**BomBc2 Bomanin bicipital 2, isoform A in Drosophila melanogaster [A1ZB61]**

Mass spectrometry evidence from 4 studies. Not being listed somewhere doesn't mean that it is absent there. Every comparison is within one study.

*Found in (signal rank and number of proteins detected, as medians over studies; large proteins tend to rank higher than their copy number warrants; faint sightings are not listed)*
- head [rank 2600 of 5500 (2 studies, 1100 to 4000)]
- whole body [rank 2400 of 4300 (2 studies, 880 to 3900)]

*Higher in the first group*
- Drosophila melanogaster prepupae | Lsp2 knockdown vs control | 2.1× (n=6)

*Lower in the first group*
- whole Drosophila melanogaster flies | germ-free vs conventionally reared | 1.5× (n=3)